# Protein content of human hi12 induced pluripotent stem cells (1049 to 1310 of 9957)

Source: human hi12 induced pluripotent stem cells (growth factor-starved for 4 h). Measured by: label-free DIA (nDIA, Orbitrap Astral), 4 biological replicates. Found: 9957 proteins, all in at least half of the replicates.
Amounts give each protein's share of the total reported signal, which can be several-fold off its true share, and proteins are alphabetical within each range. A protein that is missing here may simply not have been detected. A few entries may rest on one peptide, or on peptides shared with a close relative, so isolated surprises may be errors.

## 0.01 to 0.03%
Aladin (AAAS) [Q9NRG9]; Alpha-aminoadipic semialdehyde synthase, mitochondrial (AASS) [Q9UDR5]; Medium-chain specific acyl-CoA dehydrogenase, mitochondrial (ACADM) [P11310]; Apoptotic chromatin condensation inducer in the nucleus (ACIN1) [Q9UKV3]; Fatty acid CoA ligase Acsl3 (ACSL3) [O95573]; Alpha-centractin (ACTR1A) [P61163]; Apoptosis-inducing factor 1, mitochondrial (AIFM1) [O95831]; Adenylate kinase isoenzyme 1 (AK1) [P00568]; Adenylate kinase 4, mitochondrial (AK4) [P27144]; Aldehyde dehydrogenase X, mitochondrial (ALDH1B1) [P30837]; Aldehyde dehydrogenase family 3 member A2 (ALDH3A2) [P51648]; Annexin A7 (ANXA7) [P20073]; AP-2 complex subunit mu (AP2M1) [Q96CW1]; Apolipoprotein E (APOE) [P02649]; ADP-ribosylation factor 5 (ARF5) [P84085]; ADP-ribosylation factor-like protein 3 (ARL3) [P36405]; Damage-control phosphatase ARMT1 (ARMT1) [Q9H993]; Actin-related protein 2/3 complex subunit 1B (ARPC1B) [O15143]; Actin-related protein 2/3 complex subunit 3 (ARPC3) [O15145]; Actin-related protein 2/3 complex subunit 5 (ARPC5) [O15511]; cAMP-regulated phosphoprotein 19 (ARPP19) [P56211]; Sodium/potassium-transporting ATPase subunit alpha-2 (ATP1A2) [P50993]; Sodium/potassium-transporting ATPase subunit beta-1 (ATP1B1) [P05026]; ATP synthase F(0) complex subunit g, mitochondrial (ATP5MG) [O75964]; ATP synthase F(0) complex subunit j, mitochondrial (ATP5MJ) [P56378]; V-type proton ATPase subunit B, brain isoform (ATP6V1B2) [P21281].
V-type proton ATPase subunit E 1 (ATP6V1E1) [P36543]; Ataxin-2-like protein (ATXN2L) [Q8WWM7]; Ribosome biogenesis protein BRX1 homolog (BRIX1) [Q8TDN6]; Transcription factor BTF3 homolog 4 (BTF3L4) [Q96K17]; Bystin (BYSL) [Q13895]; Uncharacterized protein C11orf97 (C11orf97) [A0A1B0GVM6]; Uncharacterized protein C11orf98 (C11orf98) [E9PRG8]; Calpain small subunit 1 (CAPNS1) [P04632]; Caspase-3 (CASP3) [P42574]; Carbonyl reductase [NADPH] 3 (CBR3) [O75828]; Chromobox protein homolog 1 (CBX1) [P83916]; Chromobox protein homolog 5 (CBX5) [P45973]; CD2-associated protein (CD2AP) [Q9Y5K6]; CD9 antigen (CD9) [P21926]; Cell division cycle 5-like protein (CDC5L) [Q99459]; Cingulin (CGN) [Q9P2M7]; Chromodomain-helicase-DNA-binding protein 3 (CHD3) [Q12873]; Protein cholesin (CHLSN) [Q9BRJ6]; Anamorsin (CIAPIN1) [Q6FI81]; Cytoskeleton-associated protein 5 (CKAP5) [Q14008]; Clathrin light chain A (CLTA) [P09496]; Procollagen galactosyltransferase 1 (COLGALT1) [Q8NBJ5]; Coatomer subunit zeta-1 (COPZ1) [P61923]; Copine-3 (CPNE3) [O75131]; Cleavage and polyadenylation specificity factor subunit 1 (CPSF1) [Q10570]; Cleavage and polyadenylation specificity factor subunit 7 (CPSF7) [Q8N684].
Adapter molecule crk (CRK) [P46108]; CTP synthase 2 (CTPS2) [Q9NRF8]; Cullin-4A (CUL4A) [Q13619]; Protein CutA (CUTA) [O60888]; Cytochrome b5 (CYB5A) [P00167]; Cytoplasmic FMR1-interacting protein 1 (CYFIP1) [Q7L576]; CYFIP-related Rac1 interactor B (CYRIB) [Q9NUQ9]; Small ribosomal subunit protein mS29 (DAP3) [P51398]; DAZ-associated protein 1 (DAZAP1) [Q96EP5]; Putative hydrolase DDAH2 (DDAH2) [O95865]; ATP-dependent RNA helicase DDX18 (DDX18) [Q9NVP1]; ATP-dependent RNA helicase DDX19A (DDX19A) [Q9NUU7]; Probable ATP-dependent RNA helicase DDX27 (DDX27) [Q96GQ7]; Probable ATP-dependent RNA helicase DDX46 (DDX46) [Q7L014]; Probable ATP-dependent RNA helicase DDX47 (DDX47) [Q9H0S4]; 2,4-dienoyl-CoA reductase [(3E)-enoyl-CoA-producing], mitochondrial (DECR1) [Q16698]; Dihydrofolate reductase 2, mitochondrial (DHFR2) [Q86XF0]; Dehydrogenase/reductase SDR family member 7 (DHRS7) [Q9Y394]; Exosome complex exonuclease RRP44 (DIS3) [Q9Y2L1]; DnaJ homolog subfamily B member 1 (DNAJB1) [P25685]; DnaJ homolog subfamily B member 11 (DNAJB11) [Q9UBS4]; Dipeptidyl peptidase 3 (DPP3) [Q9NY33]; Protein dpy-30 homolog (DPY30) [Q9C005]; Delta(3,5)-Delta(2,4)-dienoyl-CoA isomerase, mitochondrial (ECH1) [Q13011]; Proteasome adapter and scaffold protein ECM29 (ECPAS) [Q5VYK3]; EH domain-containing protein 3 (EHD3) [Q9NZN3].
Zinc phosphodiesterase ELAC protein 2 (ELAC2) [Q9BQ52]; Elongin-C (ELOC) [Q15369]; Enolase-phosphatase E1 (ENOPH1) [Q9UHY7]; Band 4.1-like protein 2 (EPB41L2) [O43491]; ERO1-like protein alpha (ERO1A) [Q96HE7]; Endoplasmic reticulum resident protein 44 (ERP44) [Q9BS26]; Fermitin family homolog 2 (FERMT2) [Q96AC1]; Protein flightless-1 homolog (FLII) [Q13045]; Far upstream element-binding protein 3 (FUBP3) [Q96I24]; Frataxin, mitochondrial (FXN) [Q16595]; RNA-binding protein FXR2 (FXR2) [P51116]; Stalled ribosome sensor GCN1 (GCN1) [Q92616]; Gamma-glutamylcyclotransferase (GGCT) [O75223]; Golgi apparatus protein 1 (GLG1) [Q92896]; Glutaminase kidney isoform, mitochondrial (GLS) [O94925]; Glia maturation factor beta (GMFB) [P60983]; Guanine nucleotide-binding protein G(i) subunit alpha-3 (GNAI3) [P08754]; Guanine nucleotide-binding protein G(s) subunit alpha isoforms XLas (GNAS) [Q5JWF2]; Guanine nucleotide-binding protein G(I)/G(S)/G(O) subunit gamma-12 (GNG12) [Q9UBI6]; Aspartate aminotransferase, cytoplasmic (GOT1) [P17174]; Glycerol-3-phosphate dehydrogenase, mitochondrial (GPD2) [P43304]; Glutathione peroxidase 1 (GPX1) [P07203]; Probable glutathione peroxidase 8 (GPX8) [Q8TED1]; GrpE protein homolog 1, mitochondrial (GRPEL1) [Q9HAV7]; Eukaryotic peptide chain release factor GTP-binding subunit ERF3B (GSPT2) [Q8IYD1]; General transcription factor II-I repeat domain-containing protein 2B (GTF2IRD2B) [Q6EKJ0].
GTP-binding protein 4 (GTPBP4) [Q9BZE4]; Histone H2A type 2-B (H2AC21) [Q8IUE6]; Trifunctional enzyme subunit alpha, mitochondrial (HADHA) [P40939]; HEAT repeat-containing protein 1 (HEATR1) [Q9H583]; Beta-hexosaminidase subunit beta (HEXB) [P07686]; Adenosine 5'-monophosphoramidase HINT2 (HINT2) [Q9BX68]; Insulin-like growth factor 2 mRNA-binding protein 2 (IGF2BP2) [Q9Y6M1]; Protein Red (IK) [Q13123]; MICOS complex subunit MIC60 (IMMT) [Q16891]; Importin-9 (IPO9) [Q96P70]; Kinesin heavy chain isoform 5C (KIF5C) [O60282]; Delta(14)-sterol reductase LBR (LBR) [Q14739]; LIM domain and actin-binding protein 1 (LIMA1) [Q9UHB6]; Lon protease homolog, mitochondrial (LONP1) [P36776]; Leucine-rich repeat-containing protein 40 (LRRC40) [Q9H9A6]; Leucine-rich repeat-containing protein 47 (LRRC47) [Q8N1G4]; U6 snRNA-associated Sm-like protein LSm6 (LSM6) [P62312]; U6 snRNA-associated Sm-like protein LSm8 (LSM8) [O95777]; Putative RNA-binding protein Luc7-like 2 (LUC7L2) [Q9Y383]; Core histone macro-H2A.1 (MACROH2A1) [O75367]; Mitotic spindle assembly checkpoint protein MAD2A (MAD2L1) [Q13257]; Mesencephalic astrocyte-derived neurotrophic factor (MANF) [P55145]; Microtubule-associated protein 1B (MAP1B) [P46821]; Mitogen-activated protein kinase kinase kinase kinase 4 (MAP4K4) [O95819]; Mitogen-activated protein kinase 1 (MAPK1) [P28482]; MARCKS-related protein (MARCKSL1) [P49006].
Midasin (MDN1) [Q9NU22]; NAD-dependent malic enzyme, mitochondrial (ME2) [P23368]; Mannosyl-oligosaccharide glucosidase (MOGS) [Q13724]; 3-mercaptopyruvate sulfurtransferase (MPST) [P25325]; S-methyl-5'-thioadenosine phosphorylase (MTAP) [Q13126]; Mitochondrial carrier homolog 2 (MTCH2) [Q9Y6C9]; Exosome RNA helicase MTR4 (MTREX) [P42285]; Myelin expression factor 2 (MYEF2) [Q9P2K5]; Unconventional myosin-Ic (MYO1C) [O00159]; N-alpha-acetyltransferase 15, NatA auxiliary subunit (NAA15) [Q9BXJ9]; N-alpha-acetyltransferase 50 (NAA50) [Q9GZZ1]; Nucleus accumbens-associated protein 1 (NACC1) [Q96RE7]; N-acetyl-D-glucosamine kinase (NAGK) [Q9UJ70]; N-acetylneuraminate-9-phosphate synthase (NANS) [Q9NR45]; Alpha-soluble NSF attachment protein (NAPA) [P54920]; Nuclear cap-binding protein subunit 1 (NCBP1) [Q09161]; NADH dehydrogenase [ubiquinone] 1 alpha subcomplex subunit 13 (NDUFA13) [Q9P0J0]; NADH-ubiquinone oxidoreductase 75 kDa subunit, mitochondrial (NDUFS1) [P28331]; NFU1 iron-sulfur cluster scaffold homolog, mitochondrial (NFU1) [Q9UMS0]; 60S ribosome subunit biogenesis protein NIP7 homolog (NIP7) [Q9Y221]; BOS complex subunit NOMO2 (NOMO2) [Q5JPE7]; 28S rRNA (cytosine(4447)-C(5))-methyltransferase (NOP2) [P46087]; GTPase NRas (NRAS) [P01111]; Nardilysin (NRDC) [O43847]; NSFL1 cofactor p47 (NSFL1C) [Q9UNZ2]; RNA cytosine C(5)-methyltransferase NSUN2 (NSUN2) [Q08J23].
Serine/threonine-protein kinase OSR1 (OXSR1) [O95747]; Protein kinase C and casein kinase substrate in neurons protein 2 (PACSIN2) [Q9UNF0]; Polyadenylate-binding protein-interacting protein 1 (PAIP1) [Q9H074]; Phosphoenolpyruvate carboxykinase [GTP], mitochondrial (PCK2) [Q16822]; Protein-L-isoaspartate(D-aspartate) O-methyltransferase (PCMT1) [P22061]; PDZ and LIM domain protein 5 (PDLIM5) [Q96HC4]; Proline-, glutamic acid- and leucine-rich protein 1 (PELP1) [Q8IZL8]; Pescadillo homolog (PES1) [O00541]; Prefoldin subunit 1 (PFDN1) [O60925]; Prefoldin subunit 5 (PFDN5) [Q99471]; ATP-dependent 6-phosphofructokinase, liver type (PFKL) [P17858]; ATP-dependent 6-phosphofructokinase, muscle type (PFKM) [P08237]; Serine/threonine-protein phosphatase PGAM5, mitochondrial (PGAM5) [Q96HS1]; 6-phosphogluconolactonase (PGLS) [O95336]; Membrane-associated progesterone receptor component 2 (PGRMC2) [O15173]; Mitochondrial-processing peptidase subunit beta (PMPCB) [O75439]; Pinin (PNN) [Q9H307]; DNA-directed RNA polymerases I, II, and III subunit RPABC1 (POLR2E) [P19388]; NADPH--cytochrome P450 reductase (POR) [P16435]; Protein phosphatase methylesterase 1 (PPME1) [Q9Y570]; Serine/threonine-protein phosphatase PP1-beta catalytic subunit (PPP1CB) [P62140]; 26S proteasome non-ATPase regulatory subunit 6 (PSMD6) [Q15008]; Tyrosine-protein phosphatase non-receptor type 1 (PTPN1) [P18031]; Putative peptidyl-tRNA hydrolase PTRHD1 (PTRHD1) [Q6GMV3]; Pyrroline-5-carboxylate reductase 1, mitochondrial (PYCR1) [P32322]; Pyrroline-5-carboxylate reductase 2 (PYCR2) [Q96C36].
Glycogen phosphorylase, brain form (PYGB) [P11216]; KH domain-containing RNA-binding protein QKI (QKI) [Q96PU8]; Ras-related protein Rab-2A (RAB2A) [P61019]; Prenylated Rab acceptor protein 1 (RABAC1) [Q9UI14]; E3 SUMO-protein ligase RanBP2 (RANBP2) [P49792]; Ran-binding protein 3 (RANBP3) [Q9H6Z4]; Histone-binding protein RBBP7 (RBBP7) [Q16576]; RNA-binding protein 25 (RBM25) [P49756]; RNA-binding protein 3 (RBM3) [P98179]; RNA-binding protein 4B (RBM4B) [Q9BQ04]; RNA-binding protein with multiple splicing (RBPMS) [Q93062]; Regulator of chromosome condensation (RCC1) [P18754]; Retinol dehydrogenase 11 (RDH11) [Q8TC12]; ATP-dependent DNA helicase Q1 (RECQL) [P46063]; Oligoribonuclease, mitochondrial (REXO2) [Q9Y3B8]; GTP-binding protein Rheb (RHEB) [Q15382]; Aminopeptidase B (RNPEP) [Q9H4A4]; RNA-binding protein RO60 (RO60) [P10155]; Ribosomal protein uL30-like (RPL7L1) [Q6DKI1]; Ribosomal RNA processing protein 1 homolog A (RRP1) [P56182]; RRP12-like protein (RRP12) [Q5JTH9]; RRP15-like protein (RRP15) [Q9Y3B9]; Reticulon-3 (RTN3) [O95197]; Scaffold attachment factor B1 (SAFB) [Q15424]; Sal-like protein 4 (SALL4) [Q9UJQ4]; Stearoyl-CoA desaturase (SCD) [O00767].
Succinate dehydrogenase [ubiquinone] iron-sulfur subunit, mitochondrial (SDHB) [P21912]; Signal peptidase complex catalytic subunit SEC11A (SEC11A) [P67812]; Protein transport protein Sec23A (SEC23A) [Q15436]; Serpin B8 (SERPINB8) [P50452]; Sideroflexin-1 (SFXN1) [Q9H9B4]; S-phase kinase-associated protein 1 (SKP1) [P63208]; Mitochondrial 2-oxoglutarate/malate carrier protein (SLC25A11) [Q02978]; Sodium bicarbonate cotransporter 3 (SLC4A7) [Q9Y6M7]; SAFB-like transcription modulator (SLTM) [Q9NWH9]; SWI/SNF-related matrix-associated actin-dependent regulator of chromatin subfamily A member 4 (SMARCA4) [P51532]; Structural maintenance of chromosomes protein 1A (SMC1A) [Q14683]; Structural maintenance of chromosomes protein 2 (SMC2) [O95347]; Structural maintenance of chromosomes protein 3 (SMC3) [Q9UQE7]; Structural maintenance of chromosomes protein 4 (SMC4) [Q9NTJ3]; Survival of motor neuron-related-splicing factor 30 (SMNDC1) [O75940]; WD40 repeat-containing protein SMU1 (SMU1) [Q2TAY7]; U2 small nuclear ribonucleoprotein B'' (SNRPB2) [P08579]; Small nuclear ribonucleoprotein F (SNRPF) [P62306]; Sorting nexin-2 (SNX2) [O60749]; Sorting nexin-3 (SNX3) [O60493]; Spectrin beta chain, non-erythrocytic 2 (SPTBN2) [O15020]; Signal recognition particle subunit SRP72 (SRP72) [O76094]; Serine/arginine repetitive matrix protein 1 (SRRM1) [Q8IYB3]; Translocon-associated protein subunit delta (SSR4) [P51571]; Serine/threonine-protein kinase 24 (STK24) [Q9Y6E0]; Surfeit locus protein 4 (SURF4) [O15260].
Testin (TES) [Q9UGI8]; Tight junction protein 1 (TJP1) [Q07157]; Transmembrane 9 superfamily member 3 (TM9SF3) [Q9HD45]; Transmembrane emp24 domain-containing protein 7 (TMED7) [Q9Y3B3]; Thioredoxin-related transmembrane protein 2 (TMX2) [Q9Y320]; Transportin-2 (TNPO2) [O14787]; Mitochondrial import receptor subunit TOM20 homolog (TOMM20) [Q15388]; Mitochondrial import receptor subunit TOM22 homolog (TOMM22) [Q9NS69]; Tubulin beta-2B chain (TUBB2B) [Q9BVA1]; Twinfilin-2 (TWF2) [Q6IBS0]; Ubiquitin-conjugating enzyme E2 D2 (UBE2D2) [P62837]; Ubiquitin-conjugating enzyme E2 D3 (UBE2D3) [P61077]; NEDD8-conjugating enzyme Ubc12 (UBE2M) [P61081]; (E3-independent) E2 ubiquitin-conjugating enzyme (UBE2O) [Q9C0C9]; E3 ubiquitin-protein ligase UBR4 (UBR4) [Q5T4S7]; UBX domain-containing protein 1 (UBXN1) [Q04323]; Ubiquitin recognition factor in ER-associated degradation protein 1 (UFD1) [Q92890]; Regulator of nonsense transcripts 1 (UPF1) [Q92900]; Ubiquinol-cytochrome c reductase complex assembly factor 2 (UQCC2) [Q9BRT2]; Cytochrome b-c1 complex subunit 7 (UQCRB) [P14927]; Ubiquitin carboxyl-terminal hydrolase 7 (USP7) [Q93009]; Vertnin (VRTN) [Q9H8Y1]; WD repeat-containing protein 18 (WDR18) [Q9BV38]; Xaa-Pro aminopeptidase 1 (XPNPEP1) [Q9NQW7]; Exportin-5 (XPO5) [Q9HAV4]; DNA repair protein XRCC1 (XRCC1) [P18887].
Tyrosine-protein kinase Yes (YES1) [P07947]; YTH domain-containing family protein 2 (YTHDF2) [Q9Y5A9].